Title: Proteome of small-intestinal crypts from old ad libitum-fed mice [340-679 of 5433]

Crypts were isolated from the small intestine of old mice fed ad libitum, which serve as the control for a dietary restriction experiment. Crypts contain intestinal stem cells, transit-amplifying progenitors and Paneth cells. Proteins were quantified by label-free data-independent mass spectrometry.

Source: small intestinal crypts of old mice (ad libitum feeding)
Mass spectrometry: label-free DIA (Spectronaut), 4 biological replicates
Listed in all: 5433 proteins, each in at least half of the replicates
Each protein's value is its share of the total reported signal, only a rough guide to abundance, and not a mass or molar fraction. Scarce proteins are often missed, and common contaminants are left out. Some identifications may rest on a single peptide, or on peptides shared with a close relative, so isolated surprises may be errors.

340. Idh2 Isocitrate dehydrogenase [NADP], mitochondrial  570 ppm
341. Fus RNA-binding protein FUS  570 ppm
342. Bsg Basigin  570 ppm
343. Myh11 Myosin-11  570 ppm
344. Decr1 2,4-dienoyl-CoA reductase [(3E)-enoyl-CoA-producing], mitochondrial  570 ppm
345. Arhgap26 Rho GTPase-activating protein 26  560 ppm
346. Snrpd3 Small nuclear ribonucleoprotein Sm D3  560 ppm
347. Prdx5 Peroxiredoxin-5, mitochondrial  560 ppm
348. Ndufb11 NADH dehydrogenase [ubiquinone] 1 beta subcomplex subunit 11, mitochondrial  560 ppm
349. Cct6a T-complex protein 1 subunit zeta  560 ppm
350. Tff3 Trefoil factor 3  560 ppm
351. Arhgdia Rho GDP-dissociation inhibitor 1  560 ppm
352. Aldh9a1 4-trimethylaminobutyraldehyde dehydrogenase  550 ppm
353. Tmsb10 Thymosin beta-10  550 ppm
354. Vdac3 Non-selective voltage-gated ion channel VDAC3  550 ppm
355. Dlst Dihydrolipoyllysine-residue succinyltransferase component of 2-oxoglutarate dehydrogenase complex, mitochondrial  540 ppm
356. Hadha Trifunctional enzyme subunit alpha, mitochondrial  540 ppm
357. Cct8 T-complex protein 1 subunit theta  540 ppm
358. Atic Bifunctional purine biosynthesis protein ATIC  540 ppm
359. Rpl4 Large ribosomal subunit protein uL4  540 ppm
360. Ndufb10 NADH dehydrogenase [ubiquinone] 1 beta subcomplex subunit 10  540 ppm
361. Idh3g Isocitrate dehydrogenase [NAD] subunit gamma 1, mitochondrial  540 ppm
362. Rpl39 Large ribosomal subunit protein eL39  540 ppm
363. Ufm1 Ubiquitin-fold modifier 1  540 ppm
364. Pgrmc2 Membrane-associated progesterone receptor component 2  540 ppm
365. Mep1b Meprin A subunit beta  540 ppm
366. Cct3 T-complex protein 1 subunit gamma  530 ppm
367. Acadvl Very long-chain specific acyl-CoA dehydrogenase, mitochondrial  530 ppm
368. Wdr1 WD repeat-containing protein 1  530 ppm
369. Dhx9 ATP-dependent RNA helicase A  530 ppm
370. Vapa Vesicle-associated membrane protein-associated protein A  520 ppm
371. Ctnnb1 Catenin beta-1  520 ppm
372. Rpl10 Large ribosomal subunit protein uL16  520 ppm
373. Ugdh UDP-glucose 6-dehydrogenase  520 ppm
374. Aldh2 Aldehyde dehydrogenase, mitochondrial  520 ppm
375. Rab7a Ras-related protein Rab-7a  520 ppm
376. Muc13 Mucin-13  510 ppm
377. Ptges3 Prostaglandin E synthase 3  510 ppm
378. Nup85 Nuclear pore complex protein Nup85  510 ppm
379. Rpl36a Large ribosomal subunit protein eL42  500 ppm
380. Pcbp2 Poly(rC)-binding protein 2  500 ppm
381. Rhoa Transforming protein RhoA  500 ppm
382. Mapk15 Mitogen-activated protein kinase 15  500 ppm
383. Srsf7 Serine/arginine-rich splicing factor 7  500 ppm
384. Gna11 Guanine nucleotide-binding protein subunit alpha-11  500 ppm
385. Psma7 Proteasome subunit alpha type-7  500 ppm
386. Arpc3 Actin-related protein 2/3 complex subunit 3  500 ppm
387. Eif5a Eukaryotic translation initiation factor 5A-1  500 ppm
388. Ak3 GTP:AMP phosphotransferase AK3, mitochondrial  500 ppm
389. Pgd 6-phosphogluconate dehydrogenase, decarboxylating  490 ppm
390. Tardbp TAR DNA-binding protein 43  490 ppm
391. Ndufb4 NADH dehydrogenase [ubiquinone] 1 beta subcomplex subunit 4  490 ppm
392. Ndufv1 NADH dehydrogenase [ubiquinone] flavoprotein 1, mitochondrial  490 ppm
393. Pdlim1 PDZ and LIM domain protein 1  490 ppm
394. Capza1 F-actin-capping protein subunit alpha-1  490 ppm
395. Cyb5b Cytochrome b5 type B  490 ppm
396. Ndufb7 NADH dehydrogenase [ubiquinone] 1 beta subcomplex subunit 7  490 ppm
397. Ehhadh Peroxisomal bifunctional enzyme  490 ppm
398. Rps20 Small ribosomal subunit protein uS10  480 ppm
399. Hsd17b4 Peroxisomal multifunctional enzyme type 2  480 ppm
400. Tubb2a Tubulin beta-2A chain  480 ppm
401. Fkbp4 Peptidyl-prolyl cis-trans isomerase FKBP4  480 ppm
402. Rpl11 Large ribosomal subunit protein uL5  480 ppm
403. Tcp1 T-complex protein 1 subunit alpha  480 ppm
404. Srsf4 Serine/arginine-rich splicing factor 4  480 ppm
405. Sec61b Protein transport protein Sec61 subunit beta  480 ppm
406. Naaladl1 Aminopeptidase NAALADL1  480 ppm
407. Khsrp Far upstream element-binding protein 2  480 ppm
408. Cdc42 Cell division control protein 42 homolog  480 ppm
409. Actr2 Actin-related protein 2  470 ppm
410. Ndufb8 NADH dehydrogenase [ubiquinone] 1 beta subcomplex subunit 8, mitochondrial  470 ppm
411. Psma4 Proteasome subunit alpha type-4  470 ppm
412. Pnp Purine nucleoside phosphorylase  470 ppm
413. Rps27 Small ribosomal subunit protein eS27  470 ppm
414. Prdx2 Peroxiredoxin-2  470 ppm
415. Atp1a4 Sodium/potassium-transporting ATPase subunit alpha-4  470 ppm
416. Vcp Transitional endoplasmic reticulum ATPase  460 ppm
417. Erp44 Endoplasmic reticulum resident protein 44  460 ppm
418. Lbr Delta(14)-sterol reductase LBR  460 ppm
419. Hnrnpl Heterogeneous nuclear ribonucleoprotein L  460 ppm
420. Dsp Desmoplakin  460 ppm
421. Iap Intestinal-type alkaline phosphatase  460 ppm
422. Srsf2 Serine/arginine-rich splicing factor 2  460 ppm
423. Rpl7 Large ribosomal subunit protein uL30  460 ppm
424. Rps17 Small ribosomal subunit protein eS17  460 ppm
425. H2ac20/Hist2h2aa1 Histone H2A type 2-C  450 ppm
426. Tomm22 Mitochondrial import receptor subunit TOM22 homolog  450 ppm
427. Eef1b Elongation factor 1-beta  450 ppm
428. Macroh2a1 Core histone macro-H2A.1  450 ppm
429. Ndufb9 NADH dehydrogenase [ubiquinone] 1 beta subcomplex subunit 9  450 ppm
430. Rps18 Small ribosomal subunit protein uS13  450 ppm
431. Ddx5 Probable ATP-dependent RNA helicase DDX5  450 ppm
432. Ranbp1 Ran-specific GTPase-activating protein  450 ppm
433. Lrrc59 Leucine-rich repeat-containing protein 59  450 ppm
434. Tagln2 Transgelin-2  450 ppm
435. Cbr3 Carbonyl reductase [NADPH] 3  450 ppm
436. Misp Mitotic interactor and substrate of PLK1  450 ppm
437. Rpl35a Large ribosomal subunit protein eL33  440 ppm
438. Ndufa10 NADH dehydrogenase [ubiquinone] 1 alpha subcomplex subunit 10, mitochondrial  440 ppm
439. Lasp1 LIM and SH3 domain protein 1  440 ppm
440. Acaa1a 3-ketoacyl-CoA thiolase A, peroxisomal  440 ppm
441. Hnrnpd Heterogeneous nuclear ribonucleoprotein D0  440 ppm
442. Man2a1 Alpha-mannosidase 2  440 ppm
443. Syne2 Nesprin-2  440 ppm
444. Eci1 Enoyl-CoA delta isomerase 1, mitochondrial  440 ppm
445. Atp5me ATP synthase F(0) complex subunit e, mitochondrial  440 ppm
446. Acadm Medium-chain specific acyl-CoA dehydrogenase, mitochondrial  440 ppm
447. Snd1 Staphylococcal nuclease domain-containing protein 1  440 ppm
448. Sec61g Protein transport protein Sec61 subunit gamma  440 ppm
449. Coa3 Cytochrome c oxidase assembly factor 3 homolog, mitochondrial  440 ppm
450. Ctsz Cathepsin Z  440 ppm
451. Ddx3x ATP-dependent RNA helicase DDX3X  430 ppm
452. Bbs4 BBSome complex member BBS4  430 ppm
453. Ndufb5 NADH dehydrogenase [ubiquinone] 1 beta subcomplex subunit 5, mitochondrial  430 ppm
454. Ywhab 14-3-3 protein beta/alpha  430 ppm
455. Rpl32 Large ribosomal subunit protein eL32  430 ppm
456. Ube2n Ubiquitin-conjugating enzyme E2 N  430 ppm
457. Hint1 Adenosine 5'-monophosphoramidase HINT1  420 ppm
458. Rpl18 Large ribosomal subunit protein eL18  420 ppm
459. Gpd2 Glycerol-3-phosphate dehydrogenase, mitochondrial  420 ppm
460. Fabp6 Gastrotropin  420 ppm
461. Hsd17b11 Estradiol 17-beta-dehydrogenase 11  420 ppm
462. Ahcy Adenosylhomocysteinase  420 ppm
463. Cldn3 Claudin-3  410 ppm
464. Ndufs4 NADH dehydrogenase [ubiquinone] iron-sulfur protein 4, mitochondrial  410 ppm
465. Gnb2 Guanine nucleotide-binding protein G(I)/G(S)/G(T) subunit beta-2  410 ppm
466. Actr3 Actin-related protein 3  410 ppm
467. Cct2 T-complex protein 1 subunit beta  410 ppm
468. Psma3 Proteasome subunit alpha type-3  410 ppm
469. Rab18 Ras-related protein Rab-18  410 ppm
470. Hyou1 Hypoxia up-regulated protein 1  410 ppm
471. Ephx2 Bifunctional epoxide hydrolase 2  410 ppm
472. Rpl34 Large ribosomal subunit protein eL34  410 ppm
473. Erlin2 Erlin-2  410 ppm
474. Atp2a2 Sarcoplasmic/endoplasmic reticulum calcium ATPase 2  410 ppm
475. Rab8a Ras-related protein Rab-8A  400 ppm
476. Dpp4 Dipeptidyl peptidase 4  400 ppm
477. Uqcr10 Cytochrome b-c1 complex subunit 9  400 ppm
478. Ndufs3 NADH dehydrogenase [ubiquinone] iron-sulfur protein 3, mitochondrial  400 ppm
479. Sptan1 Spectrin alpha chain, non-erythrocytic 1  400 ppm
480. Kmt2d Histone-lysine N-methyltransferase 2D  400 ppm
481. Letm1 Mitochondrial proton/calcium exchanger protein  400 ppm
482. Hspa4 Heat shock 70 kDa protein 4  400 ppm
483. Aifm1 Apoptosis-inducing factor 1, mitochondrial  400 ppm
484. Mif Macrophage migration inhibitory factor  400 ppm
485. Mthfd1 C-1-tetrahydrofolate synthase, cytoplasmic  390 ppm
486. Rbmx RNA-binding motif protein, X chromosome  390 ppm
487. Rpl23a Large ribosomal subunit protein uL23  390 ppm
488. Paat ATPase PAAT  390 ppm
489. Rab6a Ras-related protein Rab-6A  390 ppm
490. Ppp2r1a Serine/threonine-protein phosphatase 2A 65 kDa regulatory subunit A alpha isoform  390 ppm
491. Rpl19 Large ribosomal subunit protein eL19  390 ppm
492. Syncrip Heterogeneous nuclear ribonucleoprotein Q  390 ppm
493. Tmed10 Transmembrane emp24 domain-containing protein 10  380 ppm
494. Pcna Proliferating cell nuclear antigen  380 ppm
495. Ndufa7 NADH dehydrogenase [ubiquinone] 1 alpha subcomplex subunit 7  380 ppm
496. Ssr4 Translocon-associated protein subunit delta  380 ppm
497. Dbi Acyl-CoA-binding protein  380 ppm
498. Serpinb6 Serpin B6  380 ppm
499. Ppp1cb Serine/threonine-protein phosphatase PP1-beta catalytic subunit  380 ppm
500. Chchd2 Coiled-coil-helix-coiled-coil-helix domain-containing protein 2  380 ppm
501. Esd S-formylglutathione hydrolase  380 ppm
502. Mapk3 Mitogen-activated protein kinase 3  380 ppm
503. Akr1a1 Aldo-keto reductase family 1 member A1  380 ppm
504. Sec61a1 Protein transport protein Sec61 subunit alpha isoform 1  380 ppm
505. Lta4h Leukotriene A-4 hydrolase  380 ppm
506. Gpd1l Glycerol-3-phosphate dehydrogenase 1-like protein  370 ppm
507. Eppk1 Epiplakin  370 ppm
508. Tlr13 Toll-like receptor 13  370 ppm
509. Glrx Glutaredoxin-1  370 ppm
510. Elavl1 ELAV-like protein 1  370 ppm
511. Mrpl12 Large ribosomal subunit protein bL12m  370 ppm
512. Snrpd2 Small nuclear ribonucleoprotein Sm D2  370 ppm
513. Cenpv Centromere protein V  370 ppm
514. Sptbn1 Spectrin beta chain, non-erythrocytic 1  370 ppm
515. Rpl36 Large ribosomal subunit protein eL36  370 ppm
516. Hk2 Hexokinase-2  370 ppm
517. Rbbp7 Histone-binding protein RBBP7  360 ppm
518. Idh1 Isocitrate dehydrogenase [NADP] cytoplasmic  360 ppm
519. Hsd17b12 Very-long-chain 3-oxoacyl-CoA reductase  360 ppm
520. Copa Coatomer subunit alpha  360 ppm
521. Banf1 Barrier-to-autointegration factor  360 ppm
522. Psma2 Proteasome subunit alpha type-2  360 ppm
523. Mapk1 Mitogen-activated protein kinase 1  360 ppm
524. Khk Ketohexokinase  360 ppm
525. Mvp Major vault protein  360 ppm
526. Muc2 Mucin-2  360 ppm
527. Cyp3a13 Cytochrome P450 3A13  360 ppm
528. Lrpprc Leucine-rich PPR motif-containing protein, mitochondrial  360 ppm
529. Gdpd1 Lysophospholipase D GDPD1  360 ppm
530. Osbp Oxysterol-binding protein 1  360 ppm
531. Jup Junction plakoglobin  360 ppm
532. Chchd3 MICOS complex subunit Mic19  360 ppm
533. Coro2a Coronin-2A  350 ppm
534. Rap1a Ras-related protein Rap-1A  350 ppm
535. Acadl Long-chain specific acyl-CoA dehydrogenase, mitochondrial  350 ppm
536. Stip1 Stress-induced-phosphoprotein 1  350 ppm
537. Ddx39b Spliceosome RNA helicase Ddx39b  350 ppm
538. Trap1 Heat shock protein 75 kDa, mitochondrial  350 ppm
539. Ndufa8 NADH dehydrogenase [ubiquinone] 1 alpha subcomplex subunit 8  350 ppm
540. Oxct1 Succinyl-CoA:3-ketoacid coenzyme A transferase 1, mitochondrial  350 ppm
541. Aars1 Alanine--tRNA ligase, cytoplasmic  350 ppm
542. St3gal4 CMP-N-acetylneuraminate-beta-galactosamide-alpha-2,3-sialyltransferase 4  350 ppm
543. Slc25a10 Mitochondrial dicarboxylate carrier  350 ppm
544. Ptgr1 Prostaglandin reductase 1  350 ppm
545. Por NADPH--cytochrome P450 reductase  350 ppm
546. C1qbp Complement component 1 Q subcomponent-binding protein, mitochondrial  340 ppm
547. Psmb10 Proteasome subunit beta type-10  340 ppm
548. Gda Guanine deaminase  340 ppm
549. Aadac Arylacetamide deacetylase  340 ppm
550. Set Protein SET  340 ppm
551. Tgm2 Protein-glutamine gamma-glutamyltransferase 2  340 ppm
552. Alb Albumin  340 ppm
553. Enpep Glutamyl aminopeptidase  340 ppm
554. Rab2a Ras-related protein Rab-2A  340 ppm
555. Casp3 Caspase-3  340 ppm
556. Hkdc1 Hexokinase HKDC1  340 ppm
557. Vat1 Synaptic vesicle membrane protein VAT-1 homolog  340 ppm
558. Rps5 Small ribosomal subunit protein uS7  340 ppm
559. Ints7 Integrator complex subunit 7  340 ppm
560. Sar1b Small COPII coat GTPase SAR1B  340 ppm
561. Psma6 Proteasome subunit alpha type-6  340 ppm
562. Snrpd1 Small nuclear ribonucleoprotein Sm D1  340 ppm
563. Nars1 Asparagine--tRNA ligase, cytoplasmic  340 ppm
564. Q91V76 Ester hydrolase C11orf54 homolog  340 ppm
565. Sec23a Protein transport protein Sec23A  340 ppm
566. Mptx1 Mucosal pentraxin  340 ppm
567. Ctnnd1 Catenin delta-1  340 ppm
568. Ndufb1 NADH dehydrogenase [ubiquinone] 1 beta subcomplex subunit 1  330 ppm
569. Cwc27 Spliceosome-associated protein CWC27 homolog  330 ppm
570. Tpm3 Tropomyosin alpha-3 chain  330 ppm
571. B4galnt2 Beta-1,4 N-acetylgalactosaminyltransferase 2  330 ppm
572. Reep6 Receptor expression-enhancing protein 6  330 ppm
573. Ube2v2 Ubiquitin-conjugating enzyme E2 variant 2  330 ppm
574. Reg3b Regenerating islet-derived protein 3-beta  330 ppm
575. Igkc Immunoglobulin kappa constant  330 ppm
576. Ndufv2 NADH dehydrogenase [ubiquinone] flavoprotein 2, mitochondrial  330 ppm
577. Spcs2 Signal peptidase complex subunit 2  330 ppm
578. Pebp1 Phosphatidylethanolamine-binding protein 1  330 ppm
579. Fmo5 Flavin-containing monooxygenase 5  330 ppm
580. Rab14 Ras-related protein Rab-14  330 ppm
581. Jchain Immunoglobulin J chain  330 ppm
582. Ndufs2 NADH dehydrogenase [ubiquinone] iron-sulfur protein 2, mitochondrial  330 ppm
583. Snu13 NHP2-like protein 1  330 ppm
584. Hnrnpul2 Heterogeneous nuclear ribonucleoprotein U-like protein 2  330 ppm
585. Eif6 Eukaryotic translation initiation factor 6  320 ppm
586. Txndc5 Thioredoxin domain-containing protein 5  320 ppm
587. Pmm2 Phosphomannomutase 2  320 ppm
588. Psmb1 Proteasome subunit beta type-1  320 ppm
589. Vars1 Valine--tRNA ligase  320 ppm
590. Ywhah 14-3-3 protein eta  320 ppm
591. Rps29 Small ribosomal subunit protein uS14  320 ppm
592. Ewsr1 RNA-binding protein EWS  320 ppm
593. Ndufab1 Acyl carrier protein, mitochondrial  320 ppm
594. Chgb Secretogranin-1  310 ppm
595. Sf3b3 Splicing factor 3B subunit 3  310 ppm
596. Pgam1 Phosphoglycerate mutase 1  310 ppm
597. Copb2 Coatomer subunit beta'  310 ppm
598. Hm13 Signal peptide peptidase  310 ppm
599. Plec Plectin  310 ppm
600. Cct5 T-complex protein 1 subunit epsilon  310 ppm
601. Tomm40 Mitochondrial import receptor subunit TOM40 homolog  310 ppm
602. Tubb4a Tubulin beta-4A chain  310 ppm, seen in 3 of 4
603. Exosc10 Exosome complex component 10  310 ppm
604. Snrpa U1 small nuclear ribonucleoprotein A  310 ppm
605. Ap2b1 AP-2 complex subunit beta  310 ppm
606. H2-K1 H-2 class I histocompatibility antigen, K-B alpha chain  310 ppm
607. Ifi27l2b Interferon alpha-inducible protein 27-like protein 2B  310 ppm
608. Ndufb2 NADH dehydrogenase [ubiquinone] 1 beta subcomplex subunit 2, mitochondrial  310 ppm
609. H2ac21 Histone H2A type 2-B  310 ppm
610. Scin Scinderin  310 ppm
611. Uba1 Ubiquitin-like modifier-activating enzyme 1  310 ppm
612. Ifi30 Gamma-interferon-inducible lysosomal thiol reductase  310 ppm
613. Ppp1ca Serine/threonine-protein phosphatase PP1-alpha catalytic subunit  300 ppm
614. Cdh1 Cadherin-1  300 ppm
615. Lctl Lactase-like protein  300 ppm
616. Mettl8 tRNA N(3)-cytidine methyltransferase METTL8, mitochondrial  300 ppm
617. Twf1 Twinfilin-1  300 ppm
618. Gpx1 Glutathione peroxidase 1  300 ppm
619. Eif4h Eukaryotic translation initiation factor 4H  300 ppm
620. Capzb F-actin-capping protein subunit beta  300 ppm
621. Arpc2 Actin-related protein 2/3 complex subunit 2  300 ppm
622. Mlec Malectin  300 ppm
623. Prpf19 Pre-mRNA-processing factor 19  300 ppm
624. Ywhaq 14-3-3 protein theta  300 ppm
625. Fau Ubiquitin-like FUBI-ribosomal protein eS30 fusion protein  300 ppm
626. Surf4 Surfeit locus protein 4  300 ppm
627. Plcb3 1-phosphatidylinositol 4,5-bisphosphate phosphodiesterase beta-3  300 ppm
628. Pepd Xaa-Pro dipeptidase  300 ppm
629. Lman1 Protein ERGIC-53  300 ppm
630. Pycard Apoptosis-associated speck-like protein containing a CARD  290 ppm
631. Apoo MICOS complex subunit Mic26  290 ppm
632. Tecr Very-long-chain enoyl-CoA reductase  290 ppm
633. Txnl1 Thioredoxin-like protein 1  290 ppm
634. Gabarapl2 Gamma-aminobutyric acid receptor-associated protein-like 2  290 ppm
635. Sult1b1 Sulfotransferase 1B1  290 ppm
636. Eif3b Eukaryotic translation initiation factor 3 subunit B  290 ppm
637. Raly RNA-binding protein Raly  290 ppm
638. Stmn2 Stathmin-2  290 ppm
639. Glo1 Lactoylglutathione lyase  290 ppm
640. Rars1 Arginine--tRNA ligase, cytoplasmic  290 ppm
641. Mgst1 Microsomal glutathione S-transferase 1  290 ppm
642. Lmnb2 Lamin-B2  290 ppm
643. Dars1 Aspartate--tRNA ligase, cytoplasmic  290 ppm
644. Papss2 Bifunctional 3'-phosphoadenosine 5'-phosphosulfate synthase 2  290 ppm
645. Ddx21 Nucleolar RNA helicase 2  290 ppm
646. Epb41l3 Band 4.1-like protein 3  290 ppm
647. Uggt1 UDP-glucose:glycoprotein glucosyltransferase 1  290 ppm
648. Pccb Propionyl-CoA carboxylase beta chain, mitochondrial  280 ppm
649. Rell1 RELT-like protein 1  280 ppm, seen in 3 of 4
650. Lad1 Ladinin-1  280 ppm
651. Sacm1l Phosphatidylinositol-3-phosphatase SAC1  280 ppm
652. Ociad2 OCIA domain-containing protein 2  280 ppm
653. Dsg2 Desmoglein-2  280 ppm
654. Cotl1 Coactosin-like protein  280 ppm
655. Gpa33 Cell surface A33 antigen  280 ppm
656. H2-Ab1 H-2 class II histocompatibility antigen, A beta chain  280 ppm
657. Arpc1b Actin-related protein 2/3 complex subunit 1B  280 ppm
658. Npc1l1 NPC1-like intracellular cholesterol transporter 1  280 ppm
659. Tpt1 Translationally-controlled tumor protein  280 ppm
660. Prkag1 5'-AMP-activated protein kinase subunit gamma-1  280 ppm
661. Ppp2ca Serine/threonine-protein phosphatase 2A catalytic subunit alpha isoform  280 ppm
662. Ssb Lupus La protein homolog  280 ppm
663. Eif2s1 Eukaryotic translation initiation factor 2 subunit 1  280 ppm
664. Fbl rRNA 2'-O-methyltransferase fibrillarin  280 ppm
665. Endog Endonuclease G, mitochondrial  280 ppm
666. Yes1 Tyrosine-protein kinase Yes  280 ppm
667. Abcd3 ATP-binding cassette sub-family D member 3  280 ppm
668. Txndc12 Thioredoxin domain-containing protein 12  280 ppm
669. Rps15 Small ribosomal subunit protein uS19  280 ppm
670. Gstm2 Glutathione S-transferase Mu 2  280 ppm
671. Alyref THO complex subunit 4  280 ppm
672. Ybx1 Y-box-binding protein 1  280 ppm
673. Rps24 Small ribosomal subunit protein eS24  280 ppm
674. Dmbt1 Scavenger receptor cysteine-rich domain-containing protein DMBT1  270 ppm
675. Cisd1 CDGSH iron-sulfur domain-containing protein 1  270 ppm
676. Shmt1 Serine hydroxymethyltransferase, cytosolic  270 ppm
677. Hsd17b13 17-beta-hydroxysteroid dehydrogenase 13  270 ppm
678. Tmem258 Dolichyl-diphosphooligosaccharide--protein glycosyltransferase subunit TMEM258  270 ppm
679. Manf Mesencephalic astrocyte-derived neurotrophic factor  270 ppm